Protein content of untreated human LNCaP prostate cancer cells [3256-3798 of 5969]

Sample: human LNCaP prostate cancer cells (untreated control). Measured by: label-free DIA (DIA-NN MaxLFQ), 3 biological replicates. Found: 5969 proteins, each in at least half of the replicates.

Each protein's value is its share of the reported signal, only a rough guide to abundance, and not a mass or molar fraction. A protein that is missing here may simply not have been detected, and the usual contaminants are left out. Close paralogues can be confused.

PSIP1: 34 ppm; FAHD2A: 34 ppm; FMC1: 34 ppm; INTS2: 34 ppm; RBM24/RBM38: 34 ppm; CHAMP1: 34 ppm; ALDH16A1: 34 ppm; RIF1: 34 ppm; BRD8: 34 ppm; CISD3: 34 ppm; CREB1: 34 ppm; NEIL2: 34 ppm; OCRL: 34 ppm; UTP6: 34 ppm; AASS: 34 ppm; PUS3: 34 ppm; FNTB: 34 ppm; BCS1L: 34 ppm; RNF214: 34 ppm; COPS7B: 34 ppm.
EHMT1: 34 ppm; GATAD2B: 34 ppm; TP53BP1: 34 ppm; MYEF2: 34 ppm; DCAF6: 34 ppm; NR2C2AP: 33 ppm; AHCTF1: 33 ppm; LLGL1: 33 ppm; DPM3: 33 ppm; RAI14: 33 ppm; SPDL1: 33 ppm; C2orf76: 33 ppm; YIF1B: 33 ppm; PANK2: 33 ppm; SNRPC: 33 ppm; MFSD10: 33 ppm; GRIPAP1: 33 ppm; RPS6KB2: 33 ppm; EMC6: 33 ppm; REPS1: 33 ppm.
MALT1: 33 ppm; PATJ: 33 ppm; DNASE2: 33 ppm; KCNN2: 33 ppm; TUBGCP4: 33 ppm; GCC2: 33 ppm; WDR75: 33 ppm; CCDC134: 33 ppm; WASHC4: 33 ppm; SUN1: 33 ppm; ARHGAP35: 33 ppm; RAB3B: 33 ppm; RPS6KA1: 33 ppm; KIFC1: 33 ppm; DPP9: 33 ppm; NSUN4: 33 ppm; POLR3A: 33 ppm; PTDSS2: 33 ppm; XPC: 33 ppm; MRPS31: 33 ppm.
GUF1: 33 ppm; SAFB2: 33 ppm; MORC2: 33 ppm; FKBP11: 33 ppm; INTS8: 33 ppm; DPH6: 33 ppm; MT-ND2: 33 ppm; UNC119B: 33 ppm; RBM28: 33 ppm; VPS52: 33 ppm; RALGAPA1: 33 ppm; FUNDC2: 32 ppm; MGME1: 32 ppm; GGT1: 32 ppm; TACC3: 32 ppm; BNIP1: 32 ppm; GIT1: 32 ppm; CNOT10: 32 ppm; REEP5: 32 ppm; ROCK1: 32 ppm.
CHMP1A: 32 ppm; NRM: 32 ppm; NECTIN2: 32 ppm; TACC2: 32 ppm; PI4KA: 32 ppm; GNG12: 32 ppm; NSUN6: 32 ppm; NDC80: 32 ppm; LZTFL1: 32 ppm; ZC3HC1: 32 ppm; PEX16: 32 ppm; EML2: 32 ppm; PFKFB2: 32 ppm; ARID2: 32 ppm; CMC2: 32 ppm; CHCHD2: 32 ppm; WDR73: 32 ppm; ECD: 32 ppm; NPRL3: 32 ppm; HMGCS1: 32 ppm.
CHCHD4: 32 ppm; TDRKH: 32 ppm; ERC1: 32 ppm; RAB11FIP1: 32 ppm; KIF16B: 32 ppm; RTN4IP1: 32 ppm; PAWR: 32 ppm; MT-ND5: 32 ppm; MAN2C1: 32 ppm; CDK19: 32 ppm; BABAM2: 32 ppm; CARHSP1: 32 ppm; PPP4R3B/PPP4R3A: 32 ppm; SNUPN: 32 ppm; BCAS2: 32 ppm; CEBPZ: 32 ppm; MVB12A: 31 ppm; MARCKSL1: 31 ppm; WDR33: 31 ppm; DDX41: 31 ppm.
VPS53: 31 ppm; NDUFAF7: 31 ppm; ARMC8: 31 ppm; PCID2: 31 ppm; WDFY1: 31 ppm; YIPF6: 31 ppm; FITM2: 31 ppm; LRRC41: 31 ppm; TRAPPC8: 31 ppm; CMIP: 31 ppm; RAB6A: 31 ppm; INTS9: 31 ppm; MDN1: 31 ppm; HAUS5: 31 ppm; CGN: 31 ppm; RIPOR1: 31 ppm; APPL2: 31 ppm; RBFOX2: 31 ppm; STARD3NL: 31 ppm; PTK7: 31 ppm.
MCU: 31 ppm; ISCA2: 31 ppm; KIF11: 31 ppm; TIMELESS: 31 ppm; ODR4: 31 ppm; TYSND1: 31 ppm; VARS2: 31 ppm; ACSM3: 31 ppm; NELFE: 31 ppm; SCYL2: 31 ppm; USP24: 31 ppm; DENND4C: 31 ppm; ACYP1: 31 ppm; EEF1AKMT4/EEF1AKMT4-ECE2: 31 ppm; SCO2: 31 ppm; KDM6A: 31 ppm; ZDHHC13: 31 ppm; ATP11B: 31 ppm; EIF4E2: 31 ppm; ARFGAP2: 31 ppm.
TBC1D24: 31 ppm; RNF40: 31 ppm; ETFDH: 31 ppm; SPG21: 31 ppm; NUCB1: 31 ppm; FOXRED2: 31 ppm; HLCS: 31 ppm; DNAJB4: 31 ppm; FAM114A1: 31 ppm; UBR7: 31 ppm; CASP3: 31 ppm; HERC3: 31 ppm; VPS50: 31 ppm; PRUNE1: 31 ppm; SSH3: 31 ppm; PNKP: 31 ppm; HAUS6: 31 ppm; CLYBL: 30 ppm; TRIP12: 30 ppm; TUT7: 30 ppm.
PCBD2: 30 ppm; EXOSC1: 30 ppm; PFDN6: 30 ppm; B4GAT1: 30 ppm; CIP2A: 30 ppm; SPOUT1: 30 ppm; TMEM201: 30 ppm; EXOC1: 30 ppm; PI4K2A: 30 ppm; DENND10P1/DENND10: 30 ppm; PLCB4: 30 ppm; MARK2: 30 ppm; TRIP4: 30 ppm; ACTC1: 30 ppm; HSDL1: 30 ppm; ATP2C1: 30 ppm; CCZ1B/CCZ1: 30 ppm; STAT2: 30 ppm; PRIM1: 30 ppm; ITGA6: 30 ppm.
SEPTIN5: 30 ppm; FASTKD5: 30 ppm; NQO2: 30 ppm; DIS3: 30 ppm; TOP2A: 30 ppm; NDUFAF5: 30 ppm; AGAP3: 30 ppm; PIGO: 30 ppm; HIKESHI: 30 ppm; FMR1: 30 ppm; UBAP1: 30 ppm; ARHGEF2: 30 ppm; INTS10: 30 ppm; ARRB2: 30 ppm; STAMBP: 30 ppm; XPO4: 30 ppm; CDC40: 30 ppm; TK2: 30 ppm; VAMP8: 30 ppm; ATXN7L3B: 30 ppm.
NDUFAF4: 30 ppm; FAM83D: 30 ppm; PRELID1: 30 ppm; SEPTIN3: 29 ppm; RIPOR2: 29 ppm; SLC35E1: 29 ppm; SLC38A10: 29 ppm; CORO7: 29 ppm; GTF2F2: 29 ppm; MESD: 29 ppm; VPS33B: 29 ppm; MAGT1: 29 ppm; USP48: 29 ppm; STXBP3: 29 ppm; MTMR9: 29 ppm; VWA8: 29 ppm; ACSF3: 29 ppm; TBX3: 29 ppm; TAOK1: 29 ppm; KIAA0930: 29 ppm.
NUMB: 29 ppm; SLC25A19: 29 ppm; TOM1L2: 29 ppm; CTSL: 29 ppm; ERLEC1: 29 ppm; PATL1: 29 ppm; DNAJB2: 29 ppm; GTF3C2: 29 ppm; MANBA: 29 ppm; CROT: 29 ppm; LIG1: 29 ppm; HP1BP3: 29 ppm; TRMT6: 29 ppm; FAM8A1: 29 ppm; MPHOSPH10: 29 ppm; HEATR3: 29 ppm; NCAPG2: 29 ppm; SH3PXD2B: 29 ppm; RP2: 29 ppm; POP4: 29 ppm.
MMGT1: 29 ppm; PHKG2: 29 ppm; HERC2: 29 ppm; FDX1: 29 ppm; CLIP1: 29 ppm; YES1: 29 ppm; MVD: 29 ppm; TMEM115: 29 ppm; RBM27: 29 ppm; TTC38: 29 ppm; CTBS: 29 ppm; PRMT6: 29 ppm; ZFYVE16: 29 ppm; TRMU: 29 ppm; RPP14: 29 ppm; WDR91: 29 ppm; CBX5: 29 ppm; KLHL42: 29 ppm; SAC3D1: 29 ppm; PPP6R2: 29 ppm.
CANT1: 29 ppm; ALG11: 29 ppm; UBE2H: 29 ppm; RHPN2: 29 ppm; TRABD: 29 ppm; PNO1: 29 ppm; STAP2: 29 ppm; PHPT1: 28 ppm; CMTR1: 28 ppm; RAB29: 28 ppm; ARIH2: 28 ppm; ATXN2: 28 ppm; ACSL4: 28 ppm, seen in 2 of 3; ZNG1A: 28 ppm; CHMP4C: 28 ppm; ANAPC5: 28 ppm; EPB41L1: 28 ppm; UXT: 28 ppm; FIBP: 28 ppm; CAPN5: 28 ppm.
SURF6: 28 ppm; POLR1E: 28 ppm; SEC14L2: 28 ppm; KDM4B: 28 ppm; HSD17B7: 28 ppm; POLA1: 28 ppm; ABR: 28 ppm; OAS3: 28 ppm; CAMK2B/CAMK2G/CAMK2D: 28 ppm; TMTC3: 28 ppm; CEP131: 28 ppm; PIK3R4: 28 ppm; EXOC7: 28 ppm; SCML2: 28 ppm; STRN4: 28 ppm; WRAP53: 28 ppm; FAM120B: 28 ppm; CC2D1B: 28 ppm; TMPPE: 28 ppm; AVEN: 28 ppm.
UEVLD: 28 ppm; LNPK: 28 ppm; EHMT2: 28 ppm; ISY1: 28 ppm; MAGEA6: 28 ppm; AP3M1: 28 ppm; TNFRSF10B: 28 ppm; ANAPC7: 28 ppm; PSMD5: 28 ppm; PUM2: 28 ppm; SKIC2: 28 ppm; MAP2K7: 28 ppm; UHRF1: 28 ppm; MDC1: 28 ppm; XIAP: 28 ppm; STX8: 28 ppm; ITSN2: 28 ppm; YRDC: 28 ppm; STEAP3: 28 ppm; TRIM56: 28 ppm.
DOCK1: 28 ppm; PRMT7: 28 ppm; OGFOD1: 28 ppm; MOCS3: 28 ppm; CARNMT1: 28 ppm; RPF1: 28 ppm; DNAJC30: 28 ppm; USP22: 28 ppm; RAB27A: 28 ppm; POMP: 28 ppm; QNG1: 28 ppm; ASF1A: 28 ppm; RAF1: 28 ppm; HCCS: 28 ppm; CRAT: 28 ppm; GTF2B: 28 ppm; PIGX: 28 ppm; ARHGEF11: 28 ppm; TRIM4: 28 ppm; KNOP1: 28 ppm.
HNRNPLL: 28 ppm; GMPR/GMPR2: 28 ppm; KAT2A: 28 ppm; PDCD2: 28 ppm; PTGR3: 28 ppm; CBX8: 28 ppm; PARL: 28 ppm; GTF2E2: 28 ppm; TSPY2/TSPY3/TSPY4/…: 28 ppm; CDC42EP4: 28 ppm; VPS25: 27 ppm; TMEM223: 27 ppm; CHMP3: 27 ppm; ORC3: 27 ppm; PRCC: 27 ppm; ACAP2: 27 ppm; RPS6KB1: 27 ppm; STRN: 27 ppm; KLC4: 27 ppm; SDR39U1: 27 ppm.
SAPCD2: 27 ppm; IGSF8: 27 ppm; ROCK2: 27 ppm; NIPA1: 27 ppm; DCAF8: 27 ppm; TRRAP: 27 ppm; IRAK1: 27 ppm; DHX38: 27 ppm; DPCD: 27 ppm; SLC44A1: 27 ppm; TMEM161A: 27 ppm; SH3BP1: 27 ppm; NBN: 27 ppm; WDR74: 27 ppm; PRC1: 27 ppm; HLA-C: 27 ppm; THADA: 27 ppm; ORC5: 27 ppm; MED16: 27 ppm; OGFR: 27 ppm.
CDKN2AIP: 27 ppm; POLR2C: 27 ppm; KNSTRN: 27 ppm; IPO13: 27 ppm; GSTA1: 27 ppm; PPP4R2: 27 ppm; TMED8: 27 ppm; TYMP: 27 ppm; METTL1: 27 ppm; USP54: 27 ppm; AGRN: 27 ppm; APTX: 27 ppm; ARL2BP: 27 ppm; SFT2D2: 27 ppm; DHX32: 27 ppm; SMIM7: 27 ppm; TERF2: 27 ppm; NFATC2IP: 27 ppm; DCP1A: 27 ppm; PIK3CB: 27 ppm.
SRPK2: 27 ppm; MAPK9: 27 ppm; PICK1: 27 ppm; SUDS3: 27 ppm; RCOR3: 27 ppm; RAD1: 27 ppm; MPRIP: 27 ppm; LRRC20: 27 ppm; TIMM17A: 27 ppm; COA6: 27 ppm; HPCAL1: 27 ppm; EML3: 27 ppm; UBQLN4: 27 ppm; KLHDC4: 27 ppm; RBM33: 27 ppm; AFG2B: 27 ppm; TAPT1: 26 ppm; TRIP11: 26 ppm; H1-0: 26 ppm; CLCN3: 26 ppm.
SWAP70: 26 ppm; DCAF11: 26 ppm; PGK2: 26 ppm; USP13: 26 ppm; TTC5: 26 ppm; CWC22: 26 ppm; CHD3: 26 ppm; DHRS13: 26 ppm; RIPK1: 26 ppm; UTP15: 26 ppm; PSEN1: 26 ppm; CHM: 26 ppm; MYO1E: 26 ppm; NSL1: 26 ppm; FHOD1: 26 ppm; STK4/STK3: 26 ppm; PPP2R5A: 26 ppm; EXOG: 26 ppm; TACC1: 26 ppm; ERGIC3: 26 ppm.
USE1: 26 ppm; ARHGAP5: 26 ppm; CRYZL1: 26 ppm; AKT2: 26 ppm; RLIG1: 26 ppm; ERAP1: 26 ppm; SMAD2: 26 ppm; PDPK1: 26 ppm; ATP6V0A2: 26 ppm; VASP: 26 ppm; FAM83H: 26 ppm; SIAE: 26 ppm; TRIR: 26 ppm; NAF1: 26 ppm; ARFGEF2: 26 ppm; MTMR14: 26 ppm; GGA1: 26 ppm; YIPF5: 26 ppm; MED1: 26 ppm; DCAF13: 26 ppm.
ABRAXAS2: 26 ppm; NAA35: 26 ppm; ACBD5: 26 ppm; TBC1D10B: 26 ppm; CSNK1D/CSNK1E: 26 ppm; LSM4: 26 ppm; POLR3F: 26 ppm; TOR1A: 26 ppm; EP400: 26 ppm; WASH6P: 26 ppm; NLRX1: 26 ppm; BUB1B: 26 ppm; USP28: 26 ppm; FANCD2: 26 ppm; SAMD1: 26 ppm; POMGNT1: 26 ppm; RELCH: 26 ppm; OSBPL1A: 26 ppm; LIN7A: 26 ppm; STX6: 26 ppm.
STX18: 25 ppm; SRFBP1: 25 ppm; ANO10: 25 ppm; LGALSL: 25 ppm; TOR1AIP2: 25 ppm; FAR1: 25 ppm; BUD23: 25 ppm; UQCRH: 25 ppm; SIGIRR: 25 ppm; PPM1F: 25 ppm; TIMM8B: 25 ppm; WIZ: 25 ppm; BAK1: 25 ppm; SLC38A2: 25 ppm; CEP97: 25 ppm; MMTAG2: 25 ppm; RPTOR: 25 ppm; MTFMT: 25 ppm; RBM15B: 25 ppm; LLGL2: 25 ppm.
NFXL1: 25 ppm; COMMD3: 25 ppm; PLK1: 25 ppm; KIF1C: 25 ppm; MTERF4: 25 ppm; PTTG1IP: 25 ppm; EED: 25 ppm; CCND1: 25 ppm; PIK3CD: 25 ppm; TELO2: 25 ppm; TMEM65: 25 ppm; PIK3C2A: 25 ppm; GTF3C4: 25 ppm; RABEP1: 25 ppm; SF3A2: 25 ppm; USP43: 25 ppm; BAG2: 25 ppm; BRMS1L: 25 ppm; CRTC1: 25 ppm; INTS7: 25 ppm.
PRKACG: 25 ppm; ZCCHC8: 25 ppm; NT5C3A: 25 ppm.